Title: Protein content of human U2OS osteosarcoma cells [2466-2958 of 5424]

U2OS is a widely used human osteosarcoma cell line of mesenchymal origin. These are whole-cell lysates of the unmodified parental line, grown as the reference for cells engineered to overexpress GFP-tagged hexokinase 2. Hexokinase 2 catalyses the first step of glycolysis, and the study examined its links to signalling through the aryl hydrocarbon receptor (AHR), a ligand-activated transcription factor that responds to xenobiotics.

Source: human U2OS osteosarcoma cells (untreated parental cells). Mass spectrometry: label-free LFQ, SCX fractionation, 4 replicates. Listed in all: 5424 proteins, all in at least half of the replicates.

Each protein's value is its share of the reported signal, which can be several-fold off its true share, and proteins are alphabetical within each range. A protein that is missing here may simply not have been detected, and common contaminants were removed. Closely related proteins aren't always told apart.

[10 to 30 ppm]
Gene,Protein
AACS,Acetoacetyl-CoA synthetase
AARS2,"Alanine--tRNA ligase, mitochondrial"
AATF,Protein AATF
ABCC1,Multidrug resistance-associated protein 1
ACAA1,"3-ketoacyl-CoA thiolase, peroxisomal"
ACADM,"Medium-chain specific acyl-CoA dehydrogenase, mitochondrial"
ACAP2,"Arf-GAP with coiled-coil, ANK repeat and PH domain-containing protein 2"
ACTBL2,Beta-actin-like protein 2
ACTR10,Actin-related protein 10
ADAM9,Disintegrin and metalloproteinase domain-containing protein 9
AFG2A,ATPase family gene 2 protein homolog A
AGL,Glycogen debranching enzyme
AHCYL2,Adenosylhomocysteinase 3
AK1,Adenylate kinase isoenzyme 1
AK6,Adenylate kinase isoenzyme 6
AKAP8L,A-kinase anchor protein 8-like
AKT1S1,Proline-rich AKT1 substrate 1
ALDH6A1,"Methylmalonate-semialdehyde/malonate-semialdehyde dehydrogenase [acylating], mitochondrial"
ALKBH5,RNA demethylase ALKBH5
ANAPC1,Anaphase-promoting complex subunit 1
ANAPC7,Anaphase-promoting complex subunit 7
ANKRD17,Ankyrin repeat domain-containing protein 17
AP3M1,AP-3 complex subunit mu-1
APOBEC3B,DNA dC->dU-editing enzyme APOBEC-3B
ARAF,Serine/threonine-protein kinase A-Raf
ARFGAP3,ADP-ribosylation factor GTPase-activating protein 3
ARFGEF1,Brefeldin A-inhibited guanine nucleotide-exchange protein 1
ARGLU1,Arginine and glutamate-rich protein 1
ARHGAP29,Rho GTPase-activating protein 29
ARHGEF18,Rho guanine nucleotide exchange factor 18
ARHGEF7,Rho guanine nucleotide exchange factor 7
ARL2,ADP-ribosylation factor-like protein 2
ARL6IP4,ADP-ribosylation factor-like protein 6-interacting protein 4
ARMC1,Armadillo repeat-containing protein 1
ARMCX3,Armadillo repeat-containing X-linked protein 3
ARMT1,Damage-control phosphatase ARMT1
ARPC1A,Actin-related protein 2/3 complex subunit 1A
ASCC3,Activating signal cointegrator 1 complex subunit 3
ASH2L,Set1/Ash2 histone methyltransferase complex subunit ASH2
ATP5PF,"ATP synthase peripheral stalk subunit F6, mitochondrial"
ATP6AP1,V-type proton ATPase subunit S1
ATXN2,Ataxin-2
ATXN7L3B,Ataxin-7-like protein 3B
AXL,Tyrosine-protein kinase receptor UFO
B2M,Beta-2-microglobulin
BABAM1,BRISC and BRCA1-A complex member 1
BABAM2,BRISC and BRCA1-A complex member 2
BAIAP2L1,BAR/IMD domain-containing adapter protein 2-like 1
BLM,RecQ-like DNA helicase BLM
BNIP1,Vesicle transport protein SEC20
BPTF,Nucleosome-remodeling factor subunit BPTF
BRD2,Bromodomain-containing protein 2
BRI3BP,BRI3-binding protein
BRIX1,Ribosome biogenesis protein BRX1 homolog
BROX,BRO1 domain-containing protein BROX
BUB1,Mitotic checkpoint serine/threonine-protein kinase BUB1
BUD23,18S rRNA (guanine-N(7))-methyltransferase
C11orf68,UPF0696 protein C11orf68
C11orf98,Uncharacterized protein C11orf98
C8orf33,UPF0488 protein C8orf33
CADM1,Cell adhesion molecule 1
CADM4,Cell adhesion molecule 4
CASK,Peripheral plasma membrane protein CASK
CASP3,Caspase-3
CCDC12,Coiled-coil domain-containing protein 12
CCDC22,Coiled-coil domain-containing protein 22
CCDC43,Coiled-coil domain-containing protein 43
CCDC86,Coiled-coil domain-containing protein 86
CCNE1,G1/S-specific cyclin-E1
CD47,Leukocyte surface antigen CD47
CDC16,Cell division cycle protein 16 homolog
CDC42BPB,Serine/threonine-protein kinase MRCK beta
CDC45,Cell division control protein 45 homolog
CDCA2,Cell division cycle-associated protein 2
CDK9,Cyclin-dependent kinase 9
CFAP20,Cilia- and flagella-associated protein 20
CFAP298,Cilia- and flagella-associated protein 298
CHMP7,Charged multivesicular body protein 7
CIAO1,Probable cytosolic iron-sulfur protein assembly protein CIAO1
CLCC1,Chloride channel CLIC-like protein 1
CLIP2,CAP-Gly domain-containing linker protein 2
CLPTM1L,Lipid scramblase CLPTM1L
CMAS,N-acylneuraminate cytidylyltransferase
CMSS1,Protein CMSS1
CMTR1,Cap-specific mRNA (nucleoside-2'-O-)-methyltransferase 1
CMYA5,Cardiomyopathy-associated protein 5
CNOT3,CCR4-NOT transcription complex subunit 3
CNOT9,CCR4-NOT transcription complex subunit 9
COA7,Cytochrome c oxidase assembly factor 7
COG1,Conserved oligomeric Golgi complex subunit 1
COMMD1,COMM domain-containing protein 1
COMMD4,COMM domain-containing protein 4
COPRS,Coordinator of PRMT5 and differentiation stimulator
COX15,Heme A synthase COX15
CPS1,"Carbamoyl-phosphate synthase [ammonia], mitochondrial"
CREB1/CREM,Cyclic AMP-responsive element-binding protein 1
CSTF1,Cleavage stimulation factor subunit 1
CTR9,RNA polymerase-associated protein CTR9 homolog
CTU1,Cytoplasmic tRNA 2-thiolation protein 1
CYC1,"Cytochrome c1, heme protein, mitochondrial"
CYFIP2,Cytoplasmic FMR1-interacting protein 2
DARS2,"Aspartate--tRNA ligase, mitochondrial"
DCP1B,mRNA-decapping enzyme 1B
DCTN5,Dynactin subunit 5
DCUN1D1,DCN1-like protein 1
DDX51,ATP-dependent RNA helicase DDX51
DDX52,Probable ATP-dependent RNA helicase DDX52
DERA,Deoxyribose-phosphate aldolase
DGAT1,Diacylglycerol O-acyltransferase 1
DIMT1,Dimethyladenosine transferase
DIP2B,Disco-interacting protein 2 homolog B
DNAJB5,DnaJ homolog subfamily B member 5
DNAJC11,DnaJ homolog subfamily C member 11
DNAJC21,DnaJ homolog subfamily C member 21
DNAJC3,DnaJ homolog subfamily C member 3
DPCD,Protein DPCD
DPP9,Dipeptidyl peptidase 9
DSG2,Desmoglein-2
DTX3L,E3 ubiquitin-protein ligase DTX3L
DUS2,tRNA-dihydrouridine(20) synthase [NAD(P)+]-like
ECI2,Enoyl-CoA delta isomerase 2
EDC3,Enhancer of mRNA-decapping protein 3
EED,Polycomb protein EED
EHMT1,Histone-lysine N-methyltransferase EHMT1
EHMT2,Histone-lysine N-methyltransferase EHMT2
EIF1B,Eukaryotic translation initiation factor 1b
EIF2D,Eukaryotic translation initiation factor 2D
ELP3,Elongator complex protein 3
ELP4,Elongator complex protein 4
EMC3,ER membrane protein complex subunit 3
EPB41,Protein 4.1
ERAL1,"GTPase Era, mitochondrial"
ERGIC3,Endoplasmic reticulum-Golgi intermediate compartment protein 3
ESYT2,Extended synaptotagmin-2
ETHE1,"Persulfide dioxygenase ETHE1, mitochondrial"
EXOC1,Exocyst complex component 1
EXOC5,Exocyst complex component 5
EXOC7,Exocyst complex component 7
EXOSC1,Exosome complex component CSL4
FADS2,Acyl-CoA 6-desaturase
FAM114A2,Protein FAM114A2
FAM91A1,Protein FAM91A1
FAR1,Fatty acyl-CoA reductase 1
FBXL18,F-box/LRR-repeat protein 18
FLAD1,FAD synthase
FLOT2,Flotillin-2
FLYWCH2,FLYWCH family member 2
FNTA,Protein farnesyltransferase/geranylgeranyltransferase type-1 subunit alpha
FOSL2,Fos-related antigen 2
FRG1,Protein FRG1
FSTL1,Follistatin-related protein 1
FXR2,RNA-binding protein FXR2
GAA,Lysosomal alpha-glucosidase
GALNT7,N-acetylgalactosaminyltransferase 7
GFER,FAD-linked sulfhydryl oxidase ALR
GGA1,ADP-ribosylation factor-binding protein GGA1
GGH,Gamma-glutamyl hydrolase
GINS1,DNA replication complex GINS protein PSF1
GINS4,DNA replication complex GINS protein SLD5
GLYR1,Cytokine-like nuclear factor N-PAC
GNA13,Guanine nucleotide-binding protein subunit alpha-13
GOLM1,Golgi membrane protein 1
GOLPH3,Golgi phosphoprotein 3
GPAT4,Glycerol-3-phosphate acyltransferase 4
GPATCH4,G patch domain-containing protein 4
GPX1,Glutathione peroxidase 1
GRPEL2,"GrpE protein homolog 2, mitochondrial"
GSK3A,Glycogen synthase kinase-3 alpha
GSTK1,Glutathione S-transferase kappa 1
GTF2A1,Transcription initiation factor IIA subunit 1
GTF2B,Transcription initiation factor IIB
GTF2E2,Transcription initiation factor IIE subunit beta
GTF2F2,General transcription factor IIF subunit 2
GYS1,"Glycogen [starch] synthase, muscle"
HARS2,"Histidine--tRNA ligase, mitochondrial"
HCCS,Holocytochrome c-type synthase
HDAC1,Histone deacetylase 1
HDHD5,Haloacid dehalogenase-like hydrolase domain-containing 5
HELLS,Lymphoid-specific helicase
HERC2,E3 ubiquitin-protein ligase HERC2
HEXA,Beta-hexosaminidase subunit alpha
HLA-B,"HLA class I histocompatibility antigen, B alpha chain"
HLTF,Helicase-like transcription factor
HMBS,Porphobilinogen deaminase
HMMR,Hyaluronan mediated motility receptor
HPF1,Histone PARylation factor 1
HSPA14,Heat shock 70 kDa protein 14
HTATIP2,Protein HTATIP2
IDH2,"Isocitrate dehydrogenase [NADP], mitochondrial"
IDI1,Isopentenyl-diphosphate Delta-isomerase 1
IFIT5,Interferon-induced protein with tetratricopeptide repeats 5
IFT25,Intraflagellar transport protein 25 homolog
IGF2BP3,Insulin-like growth factor 2 mRNA-binding protein 3
IMP3,U3 small nucleolar ribonucleoprotein protein IMP3
IMPDH1,Inosine-5'-monophosphate dehydrogenase 1
INTS13,Integrator complex subunit 13
INTS14,Integrator complex subunit 14
INTS3,Integrator complex subunit 3
ITSN1,Intersectin-1
IWS1,Protein IWS1 homolog
KIF3A,Kinesin-like protein KIF3A
KIF3B,Kinesin-like protein KIF3B
KIFBP,KIF-binding protein
KMT2A,Histone-lysine N-methyltransferase 2A
KNSTRN,Small kinetochore-associated protein
KRR1,KRR1 small subunit processome component homolog
L2HGDH,"L-2-hydroxyglutarate dehydrogenase, mitochondrial"
LAMTOR1,Ragulator complex protein LAMTOR1
LAMTOR3,Ragulator complex protein LAMTOR3
LANCL2,LanC-like protein 2
LGALS3,Galectin-3
LGALS3BP,Galectin-3-binding protein
LMO7,LIM domain only protein 7
LRRC20,Leucine-rich repeat-containing protein 20
LSM14A,Protein LSM14 homolog A
LSM6,U6 snRNA-associated Sm-like protein LSm6
LTV1,Protein LTV1 homolog
LYPLA2,Acyl-protein thioesterase 2
LYPLAL1,Lysophospholipase-like protein 1
MACROH2A2,Core histone macro-H2A.2
MAD1L1,Mitotic spindle assembly checkpoint protein MAD1
MAGEA1,Melanoma-associated antigen 1
MAGT1,Dolichyl-diphosphooligosaccharide--protein glycosyltransferase subunit MAGT1
MAN2A1,Alpha-mannosidase 2
MAP1S,Microtubule-associated protein 1S
MAPK14,Mitogen-activated protein kinase 14
MAX,Protein max
MB21D2,Nucleotidyltransferase MB21D2
MCCC2,"Methylcrotonoyl-CoA carboxylase beta chain, mitochondrial"
MCFD2,Multiple coagulation factor deficiency protein 2
MCU,"Calcium uniporter protein, mitochondrial"
MFN1,Mitofusin-1
MFN2,Mitofusin-2
MGME1,Mitochondrial genome maintenance exonuclease 1
MMUT,"Methylmalonyl-CoA mutase, mitochondrial"
MPDU1,Mannose-P-dolichol utilization defect 1 protein
MPRIP,Myosin phosphatase Rho-interacting protein
MRPL13,Large ribosomal subunit protein uL13m
MRPL38,Large ribosomal subunit protein mL38
MRPL9,Large ribosomal subunit protein bL9m
MRPS30,Large ribosomal subunit protein mL65
MRPS35,Small ribosomal subunit protein mS35
MRRF,"Ribosome-recycling factor, mitochondrial"
MRTFB,Myocardin-related transcription factor B
MTIF2,"Translation initiation factor IF-2, mitochondrial"
MTRR,Methionine synthase reductase
MYCBP,c-Myc-binding protein
MYO18A,Unconventional myosin-XVIIIa
MYO1E,Unconventional myosin-Ie
MYO9B,Unconventional myosin-IXb
NAA30,N-alpha-acetyltransferase 30
NBN,Nibrin
NCAM1,Neural cell adhesion molecule 1
NCAPG2,Condensin-2 complex subunit G2
NCBP3,Nuclear cap-binding protein subunit 3
NCEH1,Neutral cholesterol ester hydrolase 1
NCK2,Cytoplasmic protein NCK2
NCOA5,Nuclear receptor coactivator 5
NDN,Necdin
NDRG2,Protein NDRG2
NDRG3,Protein NDRG3
NDUFA10,"NADH dehydrogenase [ubiquinone] 1 alpha subcomplex subunit 10, mitochondrial"
NDUFA13,NADH dehydrogenase [ubiquinone] 1 alpha subcomplex subunit 13
NDUFA6,NADH dehydrogenase [ubiquinone] 1 alpha subcomplex subunit 6
NDUFAB1,"Acyl carrier protein, mitochondrial"
NDUFAF3,NADH dehydrogenase [ubiquinone] 1 alpha subcomplex assembly factor 3
NDUFAF4,NADH dehydrogenase [ubiquinone] 1 alpha subcomplex assembly factor 4
NDUFB9,NADH dehydrogenase [ubiquinone] 1 beta subcomplex subunit 9
NDUFV3,"NADH dehydrogenase [ubiquinone] flavoprotein 3, mitochondrial"
NECAP1,Adaptin ear-binding coat-associated protein 1
NEDD1,Protein NEDD1
NELFA,Negative elongation factor A
NENF,Neudesin
NEXN,Nexilin
NF1,Neurofibromin
NF2,Merlin
NFATC3,"Nuclear factor of activated T-cells, cytoplasmic 3"
NFKBIB,NF-kappa-B inhibitor beta
NHERF2,Na(+)/H(+) exchange regulatory cofactor NHE-RF2
NHP2,H/ACA ribonucleoprotein complex subunit 2
NME7,Nucleoside diphosphate kinase homolog 7
NOL7,U3 small nucleolar RNA-associated protein NOL7
NOL8,Nucleolar protein 8
NOP53,Ribosome biogenesis protein NOP53
NSUN5,28S rRNA (cytosine-C(5))-methyltransferase
NUBP1,Cytosolic Fe-S cluster assembly factor NUBP1
NUDT2,Bis(5'-nucleosyl)-tetraphosphatase [asymmetrical]
NUP35,Nucleoporin NUP35
ODR4,Protein odr-4 homolog
OFD1,Centriole and centriolar satellite protein OFD1
OGFOD1,Prolyl 3-hydroxylase OGFOD1
ORC3,Origin recognition complex subunit 3
OSBPL10,Oxysterol-binding protein-related protein 10
OSBPL11,Oxysterol-binding protein-related protein 11
PAIP2,Polyadenylate-binding protein-interacting protein 2
PAK1IP1,p21-activated protein kinase-interacting protein 1
PALM,Paralemmin-1
PALM3,Paralemmin-3
PALS2,Protein PALS2
PAPOLA,Poly(A) polymerase alpha
PARD3,Partitioning defective 3 homolog
PARP4,Protein mono-ADP-ribosyltransferase PARP4
PCM1,Pericentriolar material 1 protein
PDCD4,Programmed cell death protein 4
PDCD6,Programmed cell death protein 6
PDHX,"Pyruvate dehydrogenase protein X component, mitochondrial"
PDLIM2,PDZ and LIM domain protein 2
PDPR,"Pyruvate dehydrogenase phosphatase regulatory subunit, mitochondrial"
PELO,Protein pelota homolog
PEX5,Peroxisomal targeting signal 1 receptor
PGM2L1,"Glucose 1,6-bisphosphate synthase"
PHF3,PHD finger protein 3
PHPT1,14 kDa phosphohistidine phosphatase
PI4K2A,Phosphatidylinositol 4-kinase type 2-alpha
PIGS,GPI-anchor transamidase component PIGS
PIP4K2C,Phosphatidylinositol 5-phosphate 4-kinase type-2 gamma
PITPNA,Phosphatidylinositol transfer protein alpha isoform
PLCD3,"1-phosphatidylinositol 4,5-bisphosphate phosphodiesterase delta-3"
PLEKHG3,Pleckstrin homology domain-containing family G member 3
PLOD2,"Procollagen-lysine,2-oxoglutarate 5-dioxygenase 2"
PLS1,Plastin-1
PMS2,Mismatch repair endonuclease PMS2
PMVK,Phosphomevalonate kinase
PNKP,Bifunctional polynucleotide phosphatase/kinase
POLD2,DNA polymerase delta subunit 2
POLDIP2,Polymerase delta-interacting protein 2
POLR2D,DNA-directed RNA polymerase II subunit RPB4
PON2,Serum paraoxonase/arylesterase 2
PPAN,Suppressor of SWI4 1 homolog
PPFIA1,Liprin-alpha-1
PPIL3,Peptidyl-prolyl cis-trans isomerase-like 3
PPIL4,Peptidyl-prolyl cis-trans isomerase-like 4
PPP1R21,Protein phosphatase 1 regulatory subunit 21
PPP4R3B,Serine/threonine-protein phosphatase 4 regulatory subunit 3B
PRAF2,PRA1 family protein 2
PRC1,Protein regulator of cytokinesis 1
PRCP,Lysosomal Pro-X carboxypeptidase
PREB,Guanine nucleotide-exchange factor SEC12
PRPSAP1,Phosphoribosyl pyrophosphate synthase-associated protein 1
PRTFDC1,Phosphoribosyltransferase domain-containing protein 1
PSMF1,Proteasome inhibitor PI31 subunit
PTGR1,Prostaglandin reductase 1
PTPA,Serine/threonine-protein phosphatase 2A activator
QKI,KH domain-containing RNA-binding protein QKI
QSER1,Glutamine and serine-rich protein 1
RAB23,Ras-related protein Rab-23
RAB5A,Ras-related protein Rab-5A
RACGAP1,Rac GTPase-activating protein 1
RAD18,E3 ubiquitin-protein ligase RAD18
RALA,Ras-related protein Ral-A
RAP1A,Ras-related protein Rap-1A
RB1,Retinoblastoma-associated protein
RBBP6,E3 ubiquitin-protein ligase RBBP6
RBM19,Probable RNA-binding protein 19
RBM27,RNA-binding protein 27
RBM7,RNA-binding protein 7
RCOR1,REST corepressor 1
REPS1,RalBP1-associated Eps domain-containing protein 1
RIN1,Ras and Rab interactor 1
RMDN3,Regulator of microtubule dynamics protein 3
RNASEH2A,Ribonuclease H2 subunit A
RNASEH2C,Ribonuclease H2 subunit C
RNF2,E3 ubiquitin-protein ligase RING2
RNF214,RING finger protein 214
RPF2,Ribosome production factor 2 homolog
RPIA,Ribose-5-phosphate isomerase
RPRD2,Regulation of nuclear pre-mRNA domain-containing protein 2
RPS6KA1,Ribosomal protein S6 kinase alpha-1
SAAL1,Protein SAAL1
SAMM50,Sorting and assembly machinery component 50 homolog
SAP30BP,SAP30-binding protein
SARS2,"Serine--tRNA ligase, mitochondrial"
SCAF1,"Splicing factor, arginine/serine-rich 19"
SCARB2,Lysosome membrane protein 2
SCRN2,Secernin-2
SEC62,Translocation protein SEC62
SEPTIN6,Septin-6
SEPTIN8,Septin-8
SERPINB1,Leukocyte elastase inhibitor
SFXN4,Sideroflexin-4
SH3BGRL,Adapter SH3BGRL
SH3GLB2,Endophilin-B2
SHCBP1,SHC SH2 domain-binding protein 1
SIGMAR1,Sigma non-opioid intracellular receptor 1
SLC25A1,"Tricarboxylate transport protein, mitochondrial"
SLC25A24,Mitochondrial adenyl nucleotide antiporter SLC25A24
SLC35B2,Adenosine 3'-phospho 5'-phosphosulfate transporter 1
SLC38A2,Sodium-coupled neutral amino acid symporter 2
SLC39A14,Metal cation symporter ZIP14
SLU7,Pre-mRNA-splicing factor SLU7
SMARCAD1,SWI/SNF-related matrix-associated actin-dependent regulator of chromatin subfamily A containing DEAD/H box 1
SMG9,Nonsense-mediated mRNA decay factor SMG9
SMN1,Survival motor neuron protein
SNRNP40,U5 small nuclear ribonucleoprotein 40 kDa protein
SNX17,Sorting nexin-17
SP1,Transcription factor Sp1
SPAG7,Sperm-associated antigen 7
SPART,Spartin
SPAST,Spastin
SPRYD4,SPRY domain-containing protein 4
SREK1,Splicing regulatory glutamine/lysine-rich protein 1
STK24,Serine/threonine-protein kinase 24
STK4,Serine/threonine-protein kinase 4
STRIP1,Striatin-interacting protein 1
STX8,Syntaxin-8
STXBP3,Syntaxin-binding protein 3
SUMF2,Inactive C-alpha-formylglycine-generating enzyme 2
SUN2,SUN domain-containing protein 2
SYNRG,Synergin gamma
TACC1,Transforming acidic coiled-coil-containing protein 1
TAF15,TATA-binding protein-associated factor 2N
TAF8,Transcription initiation factor TFIID subunit 8
TASOR,Protein TASOR
TBK1,Serine/threonine-protein kinase TBK1
TBL2,Transducin beta-like protein 2
TELO2,Telomere length regulation protein TEL2 homolog
TERF2,Telomeric repeat-binding factor 2
TFB2M,"Dimethyladenosine transferase 2, mitochondrial"
TFIP11,Tuftelin-interacting protein 11
THADA,tRNA (32-2'-O)-methyltransferase regulator THADA
THBS1,Thrombospondin-1
THOC3,THO complex subunit 3
TIMELESS,Protein timeless homolog
TIMM17B,Mitochondrial import inner membrane translocase subunit Tim17-B
TIMM8B,Mitochondrial import inner membrane translocase subunit Tim8 B
TJAP1,Tight junction-associated protein 1
TMEM126A,Transmembrane protein 126A
TMEM165,Putative divalent cation/proton antiporter TMEM165
TMEM30A,Cell cycle control protein 50A
TMX3,Protein disulfide-isomerase TMX3
TNS3,Tensin-3
TOE1,Target of EGR1 protein 1
TOLLIP,Toll-interacting protein
TOMM5,Mitochondrial import receptor subunit TOM5 homolog
TOMM7,Mitochondrial import receptor subunit TOM7 homolog
TOR1AIP2,Torsin-1A-interacting protein 2
TP53I3,Quinone oxidoreductase PIG3
TRIM56,E3 ubiquitin-protein ligase TRIM56
TRIR,Telomerase RNA component interacting RNase
TRMT6,tRNA (adenine(58)-N(1))-methyltransferase non-catalytic subunit TRM6
TRMT61A,tRNA (adenine(58)-N(1))-methyltransferase catalytic subunit TRMT61A
TST,Thiosulfate sulfurtransferase
TTC27,Tetratricopeptide repeat protein 27
TUBA1C,Tubulin alpha-1C chain
TUBA4A,Tubulin alpha-4A chain
TUBB3,Tubulin beta-3 chain
TUBGCP2,Gamma-tubulin complex component 2
TUT1,Speckle targeted PIP5K1A-regulated poly(A) polymerase
UBA3,NEDD8-activating enzyme E1 catalytic subunit
UBE2T,Ubiquitin-conjugating enzyme E2 T
UBE4A,Ubiquitin conjugation factor E4 A
UBL7,Ubiquitin-like protein 7
UBR2,E3 ubiquitin-protein ligase UBR2
UBR7,Putative E3 ubiquitin-protein ligase UBR7
UBXN4,UBX domain-containing protein 4
UCK2,Uridine-cytidine kinase 2
UQCR10,Cytochrome b-c1 complex subunit 9
UQCRH,"Cytochrome b-c1 complex subunit 6, mitochondrial"
URB1,Nucleolar pre-ribosomal-associated protein 1
URB2,Unhealthy ribosome biogenesis protein 2 homolog
URI1,Unconventional prefoldin RPB5 interactor 1
UROD,Uroporphyrinogen decarboxylase
USP19,Ubiquitin carboxyl-terminal hydrolase 19
USP28,Ubiquitin carboxyl-terminal hydrolase 28
UTP25,U3 small nucleolar RNA-associated protein 25 homolog
VAC14,Protein VAC14 homolog
VCPIP1,Deubiquitinating protein VCPIP1
VIRMA,Protein virilizer homolog
VPS28,Vacuolar protein sorting-associated protein 28 homolog
VPS33A,Vacuolar protein sorting-associated protein 33A
VPS45,Vacuolar protein sorting-associated protein 45
VPS4B,Vacuolar protein sorting-associated protein 4B
WASHC4,WASH complex subunit 4
WASHC5,WASH complex subunit 5
WBP2,WW domain-binding protein 2
WDR33,pre-mRNA 3' end processing protein WDR33
WDR44,WD repeat-containing protein 44
WDR48,WD repeat-containing protein 48
WDR5,WD repeat-containing protein 5
WDR62,WD repeat-containing protein 62
WDR70,WD repeat-containing protein 70
WDR74,WD repeat-containing protein 74
XPA,DNA repair protein complementing XP-A cells
YIF1B,Protein YIF1B
YIPF3,Protein YIPF3
ZFAND6,AN1-type zinc finger protein 6
ZGPAT,Zinc finger CCCH-type with G patch domain-containing protein
ZMYM4,Zinc finger MYM-type protein 4
ZNF428,Zinc finger protein 428
ZNF512,Zinc finger protein 512
ZNF706,Zinc finger protein 706
ZNRD2,Protein ZNRD2
ZPR1,Zinc finger protein ZPR1